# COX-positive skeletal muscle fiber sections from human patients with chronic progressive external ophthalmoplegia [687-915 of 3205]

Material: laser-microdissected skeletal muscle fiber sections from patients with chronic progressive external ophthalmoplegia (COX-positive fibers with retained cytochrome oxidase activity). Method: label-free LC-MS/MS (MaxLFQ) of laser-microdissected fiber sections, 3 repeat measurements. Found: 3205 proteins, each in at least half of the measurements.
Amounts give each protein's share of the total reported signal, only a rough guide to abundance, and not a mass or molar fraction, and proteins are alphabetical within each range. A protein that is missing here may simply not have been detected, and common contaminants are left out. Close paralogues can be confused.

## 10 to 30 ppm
A2M, Alpha-2-macroglobulin
ABCC4, ATP-binding cassette sub-family C member 4
ABLIM1, Actin-binding LIM protein 1
ACTR1B, Beta-centractin
ACYP2, Acylphosphatase-2
ADGRE5, Adhesion G protein-coupled receptor E5
AHCY, Adenosylhomocysteinase
AHSG, Alpha-2-HS-glycoprotein
AKR1C3, Aldo-keto reductase family 1 member C3
ALDH1B1, Aldehyde dehydrogenase X, mitochondrial
ALDH1L1, Cytosolic 10-formyltetrahydrofolate dehydrogenase
APOD, Apolipoprotein D
APOOL, MICOS complex subunit MIC27
ARF1/ARF3, ADP-ribosylation factor 1
ASAH1, Acid ceramidase
ATP5ME, ATP synthase F(0) complex subunit e, mitochondrial
ATP5MK, ATP synthase F(0) complex subunit k, mitochondrial
ATP6V0D1, V-type proton ATPase subunit d 1
ATXN2L, Ataxin-2-like protein
BARHL1, BarH-like 1 homeobox protein
BIRC6, Dual E2 ubiquitin-conjugating enzyme/E3 ubiquitin-protein ligase BIRC6
BSG, Basigin
CACNA2D1, Voltage-dependent calcium channel subunit alpha-2/delta-1
CACNB1, Voltage-dependent L-type calcium channel subunit beta-1
CACNG1, Voltage-dependent calcium channel gamma-1 subunit
CALU, Calumenin
CAPN1, Calpain-1 catalytic subunit
CAPNS1, Calpain small subunit 1
CCDC50, Coiled-coil domain-containing protein 50
CCT2, T-complex protein 1 subunit beta
CDKAL1, Threonylcarbamoyladenosine tRNA methylthiotransferase
CHD1L, Chromodomain-helicase-DNA-binding protein 1-like
CHML, Rab proteins geranylgeranyltransferase component A 2
CIRBP, Cold-inducible RNA-binding protein
CLUH, Clustered mitochondria protein homolog
CMPK1, UMP-CMP kinase
CMYA5, Cardiomyopathy-associated protein 5
COG3, Conserved oligomeric Golgi complex subunit 3
COL12A1, Collagen alpha-1(XII) chain
COQ6, Ubiquinone biosynthesis monooxygenase COQ6, mitochondrial
COX7A2, Cytochrome c oxidase subunit 7A2, mitochondrial
CPA4, Carboxypeptidase A4
CSE1L, Exportin-2
CWC22, Pre-mRNA-splicing factor CWC22 homolog
CYB5B, Cytochrome b5 type B
DBI, Acyl-CoA-binding protein
DCXR, L-xylulose reductase
DGLUCY, D-glutamate cyclase, mitochondrial
DHRS7, Dehydrogenase/reductase SDR family member 7
DHX30, ATP-dependent RNA helicase DHX30
DNPH1, 5-hydroxymethyl-dUMP N-hydrolase
DPYSL2, Dihydropyrimidinase-related protein 2
EEF1A1/EEF1A1P5, Elongation factor 1-alpha 1
EIF1, Eukaryotic translation initiation factor 1
EIF3F, Eukaryotic translation initiation factor 3 subunit F
EIF3L, Eukaryotic translation initiation factor 3 subunit L
ENDOD1, Endonuclease domain-containing 1 protein
ERC1, ELKS/Rab6-interacting/CAST family member 1
ERICH1, Glutamate-rich protein 1
F13A1, Coagulation factor XIII A chain
FABP5, Fatty acid-binding protein 5
FARSA, Phenylalanine--tRNA ligase alpha subunit
FASTKD5, FAST kinase domain-containing protein 5, mitochondrial
FBN1, Fibrillin-1
FBXO38, F-box only protein 38
FGA, Fibrinogen alpha chain
FGG, Fibrinogen gamma chain
FHIP1B, FHF complex subunit HOOK-interacting protein 1B
FIS1, Mitochondrial fission 1 protein
FKRP, Ribitol 5-phosphate transferase FKRP
FRMD8, FERM domain-containing protein 8
FUNDC2, FUN14 domain-containing protein 2
GAPDHS, Glyceraldehyde-3-phosphate dehydrogenase, testis-specific
GBF1, Golgi-specific brefeldin A-resistance guanine nucleotide exchange factor 1
GCN1, Stalled ribosome sensor GCN1
GGA1, ADP-ribosylation factor-binding protein GGA1
GGH, Gamma-glutamyl hydrolase
GSPT1, Eukaryotic peptide chain release factor GTP-binding subunit ERF3A
GSTT1, Glutathione S-transferase theta-1
HAUS5, HAUS augmin-like complex subunit 5
HBS1L, HBS1-like protein
HIP1R, Huntingtin-interacting protein 1-related protein
HLA-A, HLA class I histocompatibility antigen, A alpha chain
HLA-E, HLA class I histocompatibility antigen, alpha chain E
HMGN3, High mobility group nucleosome-binding domain-containing protein 3
HSPB3, Heat shock protein beta-3
HTRA1, Serine protease HTRA1
IARS2, Isoleucine--tRNA ligase, mitochondrial
IDH3G, Isocitrate dehydrogenase [NAD] subunit gamma, mitochondrial
IGFN1, Immunoglobulin-like and fibronectin type III domain-containing protein 1
IGKV3-11
INTS1, Integrator complex subunit 1
JPH2, Junctophilin-2
KARS1, Lysine--tRNA ligase
KIF3B, Kinesin-like protein KIF3B
KLHL22, Kelch-like protein 22
KLHL8, Kelch-like protein 8
KPNA4, Importin subunit alpha-3
KRR1, KRR1 small subunit processome component homolog
LAP3, Cytosol aminopeptidase
LMO7, LIM domain only protein 7
LMOD2, Leiomodin-2
LNPEP, Leucyl-cystinyl aminopeptidase
LRRC47, Leucine-rich repeat-containing protein 47
LYZ, Lysozyme C
MACF1, Microtubule actin crosslinking factor 1
MAPT, Microtubule-associated protein tau
MDN1, Midasin
ME1, NADP-dependent malic enzyme
MMS22L, Protein MMS22-like
MT-ATP6, ATP synthase F(0) complex subunit a
MT-ND5, NADH-ubiquinone oxidoreductase chain 5
MTOR, Serine/threonine-protein kinase mTOR
MTX2, Metaxin-2
MYBPH, Myosin-binding protein H
MYO5A, Unconventional myosin-Va
NAA25, N-alpha-acetyltransferase 25, NatB auxiliary subunit
NAB2, NGFI-A-binding protein 2
NBN, Nibrin
NCLN, BOS complex subunit NCLN
NDUFA12, NADH dehydrogenase [ubiquinone] 1 alpha subcomplex subunit 12
NDUFA7, NADH dehydrogenase [ubiquinone] 1 alpha subcomplex subunit 7
NDUFB11, NADH dehydrogenase [ubiquinone] 1 beta subcomplex subunit 11, mitochondrial
NDUFC2, NADH dehydrogenase [ubiquinone] 1 subunit C2
NDUFS5, NADH dehydrogenase [ubiquinone] iron-sulfur protein 5
NIF3L1, NIF3-like protein 1
NIPBL, Nipped-B-like protein
NOP14, Nucleolar protein 14
NOP58, Nucleolar protein 58
NPRL2, GATOR1 complex protein NPRL2
NSFL1C, NSFL1 cofactor p47
NUTF2, Nuclear transport factor 2
OVCA2, Esterase OVCA2
OXSR1, Serine/threonine-protein kinase OSR1
PABPC4, Polyadenylate-binding protein 4
PBXIP1, Pre-B-cell leukemia transcription factor-interacting protein 1
PCBP1, Poly(rC)-binding protein 1
PDCL3, Phosducin-like protein 3
PDIA3, Protein disulfide-isomerase A3
PDK2, [Pyruvate dehydrogenase (acetyl-transferring)] kinase isozyme 2, mitochondrial
PLA2G4A, Cytosolic phospholipase A2
PLEKHO2, Pleckstrin homology domain-containing family O member 2
PNPO, Pyridoxine-5'-phosphate oxidase
POF1B, Protein POF1B
POLM, DNA-directed DNA/RNA polymerase mu
PPL, Periplakin
PPP1R21, Protein phosphatase 1 regulatory subunit 21
PPP3CB, Serine/threonine-protein phosphatase 2B catalytic subunit beta isoform
PRELP, Prolargin
PRKRA, Interferon-inducible double-stranded RNA-dependent protein kinase activator A
PRPS1, Ribose-phosphate pyrophosphokinase 1
PRRC2C, Protein PRRC2C
PSAP, Prosaposin
PSMB3, Proteasome subunit beta type-3
PSMB5, Proteasome subunit beta type-5
PSMB6, Proteasome subunit beta type-6
PSMC1, 26S proteasome regulatory subunit 4
PSMC5, 26S proteasome regulatory subunit 8
PSMD13, 26S proteasome non-ATPase regulatory subunit 13
PSMG1, Proteasome assembly chaperone 1
RAB10, Ras-related protein Rab-10
RAB11B/RAB11A, Ras-related protein Rab-11B
RAB1B, Ras-related protein Rab-1B
RAB2A, Ras-related protein Rab-2A
RAB5C, Ras-related protein Rab-5C
RANGAP1, Ran GTPase-activating protein 1
RBBP9, Serine hydrolase RBBP9
RHOA, Transforming protein RhoA
RPA1, Replication protein A 70 kDa DNA-binding subunit
RPL10A, Large ribosomal subunit protein uL1
RPL15, Large ribosomal subunit protein eL15
RPL17, Large ribosomal subunit protein uL22
RPL18A, Large ribosomal subunit protein eL20
RPL19, Large ribosomal subunit protein eL19
RPL22, Large ribosomal subunit protein eL22
RPL23A, Large ribosomal subunit protein uL23
RPL4, Large ribosomal subunit protein uL4
RPL6, Large ribosomal subunit protein eL6
RPL9, Large ribosomal subunit protein uL6
RPLP1, Large ribosomal subunit protein P1
RPRD2, Regulation of nuclear pre-mRNA domain-containing protein 2
RPS10-NUDT3, Small ribosomal subunit protein eS10
RPS16, Small ribosomal subunit protein uS9
RPS19, Small ribosomal subunit protein eS19
RPS2, Small ribosomal subunit protein uS5
RPS6KA3, Ribosomal protein S6 kinase alpha-3
RUSF1, RUS family member 1
S100A16, Protein S100-A16
SART1, U4/U6.U5 tri-snRNP-associated protein 1
SCFD1, Sec1 family domain-containing protein 1
SEPTIN9, Septin-9
SERPINB1, Leukocyte elastase inhibitor
SGCB, Beta-sarcoglycan
SGCG, Gamma-sarcoglycan
SLC25A13, Electrogenic aspartate/glutamate antiporter SLC25A13, mitochondrial
SLMAP, Sarcolemmal membrane-associated protein
SMC1A, Structural maintenance of chromosomes protein 1A
SNTB1, Beta-1-syntrophin
STBD1, Starch-binding domain-containing protein 1
STX8, Syntaxin-8
SUZ12, Polycomb protein SUZ12
SYNC, Syncoilin
SYNPO, Synaptopodin
SYNRG, Synergin gamma
TANC1, Protein TANC1
TARDBP, TAR DNA-binding protein 43
TGM2, Protein-glutamine gamma-glutamyltransferase 2
THADA, tRNA (32-2'-O)-methyltransferase regulator THADA
THOC1, THO complex subunit 1
TIMM44, Mitochondrial import inner membrane translocase subunit TIM44
TJP2, Tight junction protein 2
TK1, Thymidine kinase, cytosolic
TLN2, Talin-2
TMEM126A, Transmembrane protein 126A
TMEM30A, Cell cycle control protein 50A
TOP2B, DNA topoisomerase 2-beta
TRIM4, E3 ubiquitin-protein ligase TRIM4
TRUB1, Pseudouridylate synthase TRUB1
TSC2, Tuberin
TUBA8, Tubulin alpha-8 chain
UBE3C, Ubiquitin-protein ligase E3C
UCHL3, Ubiquitin carboxyl-terminal hydrolase isozyme L3
UNC45B, Protein unc-45 homolog B
UPF2, Regulator of nonsense transcripts 2
VPS33B, Vacuolar protein sorting-associated protein 33B
VWA5A, von Willebrand factor A domain-containing protein 5A
WDR47, WD repeat-containing protein 47
ZFYVE21, Zinc finger FYVE domain-containing protein 21
ZNF526, Zinc finger protein 526